## Puf60 – Poly(U)-binding-splicing factor PUF60 in Mus musculus [Q3UEB3] (entries 1 to 210 of 421)

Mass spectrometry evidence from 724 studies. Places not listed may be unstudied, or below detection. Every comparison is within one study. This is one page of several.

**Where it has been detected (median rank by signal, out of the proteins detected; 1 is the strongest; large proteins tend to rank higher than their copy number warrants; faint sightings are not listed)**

NSC-34 cells [#180 of 6300 (1 study)]
spermatocytes [#270 of 7000 (1 study)]
pluripotent stem cells [#280 of 7000 (1 study)]
spermatogonia [#300 of 5900 (2 studies, 270 to 320)]
CGR8 cells [#310 of 6000 (1 study)]
N9 microglia [#340 of 6300 (1 study)]
mini-oocytes [#350 of 6000 (1 study)]
retinal progenitor cells [#320 of 4700 (1 study)]
lymph node T cells [#390 of 7000 (1 study)]
head [#370 of 5800 (1 study)]
blood progenitor cells [#470 of 8300 (1 study)]
forebrain excitatory neurons [#360 of 4700 (1 study)]
MEF cells [#390 of 5100 (1 study)]
spleen T cells [#320 of 3300 (1 study)]
neocortex [#400 of 5100 (1 study)]
bone marrow pro/pre-B cells [#360 of 4200 (1 study)]
MH22a cells [#460 of 6300 (1 study)]
somites [#510 of 7500 (1 study)]
preMegE bone marrow progenitors [#380 of 4200 (1 study)]
cortical projection neurons [#220 of 1400 (1 study)]
activated B cells [#530 of 7800 (2 studies, 470 to 590)]
mIMCD-3 cells [#430 of 5100 (2 studies, 270 to 600)]
B16 cells [#460 of 5600 (1 study)]
posterior presomitic mesoderm [#530 of 7400 (1 study)]
anterior presomitic mesoderm [#530 of 7500 (1 study)]
LLC cells [#470 of 5500 (1 study)]
E0771 cells [#500 of 6000 (1 study)]
pre-B cells [#350 of 3000 (2 studies, 310 to 400)]
spinal cord neural stem cells [#470 of 5400 (1 study)]
B cells [#500 of 6000 (3 studies, 350 to 620)]
preCFU-E bone marrow progenitors [#430 of 4400 (1 study)]
spinal cord stem cell cultures [#450 of 4900 (1 study)]
naive CD8+ T cells [#450 of 4700 (2 studies, 400 to 500)]
embryo head [#570 of 7400 (1 study)]
embryo [#490 of 5400 (2 studies, 460 to 520)]
NCU10K cells [#400 of 3600 (1 study)]
spleen B cells [#520 of 5900 (2 studies, 510 to 530)]
round spermatids [#540 of 6100 (2 studies, 450 to 620)]
fibroblasts [#560 of 6400 (2 studies, 350 to 760)]
neural retina [#570 of 6200 (2 studies, 490 to 650)]
late 1-cell embryo [#520 of 5200 (2 studies, 360 to 680)]
CD8+ T cells [#590 of 6500 (15 studies, middle half 480 to 820)]
full-grown oocytes [#420 of 3200 (2 studies, 350 to 490)]
pancreatic epithelial cells [#560 of 5400 (1 study)]
cytotoxic T cells [#630 of 6600 (5 studies, 460 to 640)]
embryonic cerebral cortex [#610 of 6200 (2 studies, 560 to 670)]
inhibitory forebrain neurons [#480 of 3800 (1 study)]
muscle satellite cells [#410 of 2700 (1 study)]
ML-1 cells [#660 of 7000 (1 study)]
pancreatic cancer organoids [#570 of 5100 (1 study)]
muscle stem cells [#610 of 5900 (2 studies, 500 to 720)]
Hoxb8-FL cells [#410 of 2600 (1 study)]
immortalized macrophages [#560 of 4900 (1 study)]
thymus [#710 of 7800 (3 studies, 700 to 1200)]
Th17 cells [#540 of 4600 (2 studies, 520 to 570)]
CLU177 cells [#520 of 4100 (1 study)]
Th2 cells [#690 of 7200 (2 studies, 500 to 870)]
embryonic stem cells [#580 of 4900 (26 studies, middle half 430 to 900)]
MII oocytes [#590 of 5200 (3 studies, 390 to 620)]
leukemia stem cells [#650 of 6100 (2 studies, 510 to 790)]
γδT17 cells [#650 of 6100 (1 study)]
neuroblastoma tumor [#760 of 8200 (2 studies, 630 to 890)]
iKras PDAC cells [#600 of 5100 (1 study)]
ovary [#700 of 6900 (2 studies, 460 to 930)]
forebrain [#730 of 7600 (1 study)]
T cells [#600 of 5100 (4 studies, 500 to 860)]
cortical neurons (Mus musculus with West Nile virus) [#600 of 4800 (1 study)]
MutuDC cells [#710 of 6400 (1 study)]
BV-2 cells [#690 of 6000 (5 studies, 680 to 1200)]
lung fibroblasts [#750 of 7100 (1 study)]
kidney medullary cells [#580 of 4200 (1 study)]
Neuro-2a cells [#660 of 5200 (4 studies, 390 to 840)]
neural stem cells [#540 of 3600 (4 studies, 500 to 860)]
T-cell blasts [#590 of 4100 (1 study)]
cancer-associated fibroblasts [#680 of 5500 (1 study)]
skin fibroblasts [#670 of 5400 (1 study)]
LM3 cells [#700 of 5800 (1 study)]
J774A.1 cells [#720 of 5900 (1 study)]
B16-F10 cells [#810 of 7400 (1 study)]
gastruloids [#670 of 5000 (1 study)]
NIH-3T3 cells [#620 of 4300 (9 studies, middle half 560 to 730)]
astrocytes [#790 of 6800 (2 studies, 400 to 1200)]
Ba/F3 cells [#680 of 4900 (3 studies, 440 to 1000)]
Pfa1 cells [#620 of 4100 (1 study)]
lung tumor [#700 of 5000 (2 studies, 510 to 880)]
LSK hematopoietic stem and progenitor cells [#380 of 1500 (1 study)]
tail tendon [#480 of 2300 (1 study)]
germinal vesicle oocytes [#610 of 3800 (2 studies, 490 to 740)]
mammary tumor cells [#530 of 2800 (2 studies, 420 to 640)]
MIN6 cells [#920 of 8300 (1 study)]
KP-1 cells [#610 of 3600 (1 study)]
CD4+ T cells [#800 of 6100 (9 studies, middle half 720 to 1100)]
late 2-cell embryo [#740 of 5200 (2 studies, 500 to 990)]
KPK cells [#620 of 3700 (1 study)]
cortical cultures (Mus musculus with Human alphaherpesvirus 1) [#660 of 4100 (1 study)]
cortical cultures [#680 of 4200 (1 study)]
embryonic fibroblasts [#730 of 4800 (26 studies, middle half 550 to 990)]
IMG microglial cells [#930 of 7700 (2 studies)]
natural killer cells [#720 of 4600 (2 studies, 560 to 890)]
marginal zone B cells [#750 of 4900 (1 study)]
splenic marginal zone B cells [#760 of 4900 (1 study)]
CT26 cells [#500 of 2100 (1 study)]
cortical astrocytes [#680 of 3900 (2 studies, 540 to 810)]
primary myoblasts [#770 of 5000 (2 studies, 620 to 930)]
pancreatic beta cells [#570 of 2700 (2 studies, 430 to 700)]
RIL-175 cells [#480 of 1900 (1 study)]
bone marrow monocytes [#700 of 4100 (1 study)]
colon epithelium (Mus musculus with Citrobacter rodentium) [#880 of 6300 (1 study)]
activated splenocytes [#790 of 5000 (1 study)]
blastocyst [#750 of 4300 (4 studies, 590 to 960)]
hepatoma cells [#1100 of 8600 (1 study)]
testis [#830 of 5200 (9 studies, middle half 720 to 1000)]
glomeruli [#1200 of 9700 (1 study)]
C2C12 cells [#910 of 6100 (2 studies, 860 to 960)]
kidney glomerulus [#1100 of 8800 (1 study)]
small cell lung cancer cells [#890 of 5700 (1 study)]
lineage-negative bone marrow cells [#750 of 4000 (1 study)]
RAW264.7 cells [#830 of 4900 (5 studies, 400 to 1200)]
microglia [#890 of 5600 (10 studies, middle half 650 to 1000)]
oocytes [#540 of 2000 (8 studies, middle half 370 to 820)]
liver endothelial cells [#770 of 4100 (1 study)]
cortical GFP-negative cells [#760 of 3900 (2 studies, 520 to 1000)]
hematopoietic stem cells [#480 of 1500 (3 studies, 240 to 770)]
adipose tissue [#980 of 6500 (1 study)]
dentate gyrus granule cell layer [#750 of 3700 (1 study)]
cardiac outflow tract [#970 of 6200 (1 study)]
bone marrow inflammatory monocytes [#1000 of 6700 (1 study)]
intestinal organoids [#850 of 4600 (3 studies, 830 to 910)]
alveolar type 2 cells [#770 of 3700 (1 study)]
activated T cells [#610 of 2300 (1 study)]
hematopoietic progenitor cells [#1000 of 6600 (1 study)]
bEnd.3 cells [#940 of 5300 (2 studies, 840 to 1000)]
MPC3 cells [#650 of 2500 (1 study)]
cortical thymic epithelial cells [#700 of 2900 (1 study)]
lens [#720 of 3100 (2 studies, 540 to 900)]
rod photoreceptors [#420 of 1100 (1 study)]
AML cells [#980 of 5600 (1 study)]
mast cells [#1100 of 6600 (1 study)]
spleen [#1100 of 6300 (12 studies, middle half 920 to 1200)]
blood basophils [#830 of 3700 (1 study)]
osteoclasts [#810 of 3400 (1 study)]
BMA3.1A7 cells [#1000 of 5500 (1 study)]
small intestine [#1100 of 6000 (2 studies, 940 to 1200)]
cortical neurons [#1000 of 5200 (8 studies, middle half 720 to 1300)]
AML12 cells [#900 of 4100 (3 studies, 600 to 910)]
peritoneal mast cells [#960 of 4700 (1 study)]
Pfa1 embryonic fibroblasts [#620 of 1900 (1 study)]
large intestine [#1200 of 7300 (1 study)]
naive CD4+ T cells [#840 of 3500 (4 studies, 350 to 1000)]
Hoxb8 progenitor cells [#990 of 4800 (1 study)]
tenocytes [#1100 of 6200 (1 study)]
splenic CD4+ T cells [#600 of 1700 (1 study)]
colon epithelial cells [#1000 of 4700 (5 studies, 500 to 1200)]
neural progenitor cells [#720 of 2400 (3 studies, 590 to 750)]
morula [#970 of 4300 (2 studies, 880 to 1100)]
lung adenocarcinoma cells [#1100 of 5500 (1 study)]
glomerular endothelial cells [#950 of 4000 (1 study)]
liver sinusoidal endothelial cells [#1200 of 6500 (1 study)]
intestinal epithelial cells [#1300 of 7300 (1 study)]
C2C12 myoblasts [#630 of 1700 (1 study)]
cerebral microvessels [#740 of 2300 (1 study)]
activated CD4+ T cells [#1000 of 4600 (2 studies, 620 to 1500)]
fetal liver HSPCs [#950 of 3800 (1 study)]
induced regulatory T cells [#970 of 3800 (1 study)]
retina [#870 of 3000 (14 studies, middle half 750 to 1000)]
dentate gyrus [#1100 of 4700 (1 study)]
femur [#1200 of 6200 (1 study)]
8-cell embryo [#980 of 3900 (2 studies, 940 to 1000)]
lung neutrophils [#1000 of 4000 (2 studies, 910 to 1100)]
Hepa 1-6 cells [#1200 of 6100 (2 studies, 1100 to 1400)]
forearm bone [#1300 of 6400 (1 study)]
dorsal root ganglion macrophages [#690 of 1900 (1 study)]
macrophages [#1200 of 5500 (2 studies, 1100 to 1300)]
Y1 cells [#950 of 3400 (1 study)]
peritoneal exudate cells [#1100 of 4700 (1 study)]
paw skin [#1400 of 6900 (2 studies)]
calvaria [#1100 of 4600 (1 study)]
cerebellum [#1100 of 4500 (10 studies, middle half 800 to 1200)]
pelvis [#1300 of 6100 (1 study)]
RAW264.7 cells (Mus musculus with Streptococcus suis) [#900 of 2800 (1 study)]
colon (Mus musculus with Citrobacter rodentium) [#1200 of 4700 (1 study)]
1-cell embryo [#760 of 2000 (2 studies, 640 to 870)]
lung tumor-derived cells [#720 of 1800 (1 study)]
cultured microglia [#1400 of 7000 (1 study)]
pancreatic islets [#1300 of 5900 (5 studies, 840 to 1700)]
pericytes [#1200 of 5000 (1 study)]
brain endothelial cells [#1200 of 4300 (5 studies, 610 to 1700)]
hippocampal neurons [#1500 of 7300 (2 studies)]
4-cell embryo [#1100 of 3600 (2 studies, 1000 to 1100)]
podocytes [#1300 of 5500 (2 studies, 1200 to 1400)]
cone photoreceptors [#590 of 1100 (1 study)]
heart endothelial cells [#510 of 820 (1 study)]
jejunum [#1300 of 5400 (3 studies, 1200 to 1500)]
peritoneal macrophages [#1500 of 6800 (1 study)]
ileum [#1100 of 3800 (2 studies, 910 to 1300)]
lung [#1400 of 6000 (16 studies, middle half 1100 to 1700)]
midbrain [#1300 of 5100 (1 study)]
reprogrammed hepatocytes [#1100 of 3800 (1 study)]
distal colon [#1400 of 6000 (1 study)]
oocytes and preimplantation embryos [#940 of 2600 (1 study)]
stomach [#1600 of 7700 (3 studies, 1500 to 2400)]
dorsal root ganglion [#1600 of 7900 (3 studies, 730 to 1700)]
mesangial cells [#1100 of 3500 (1 study)]
bone marrow [#1200 of 4400 (4 studies, 790 to 1700)]
hepatocytes [#1300 of 4900 (4 studies, 870 to 1700)]
aortic root [#920 of 2400 (1 study)]
pancreatic cancer cells [#1600 of 7100 (1 study)]
2-cell embryo [#890 of 2200 (1 study)]
lymph node fibroblastic reticular cells [#990 of 2800 (1 study)]
hepatocellular carcinoma tumor [#630 of 1100 (1 study)]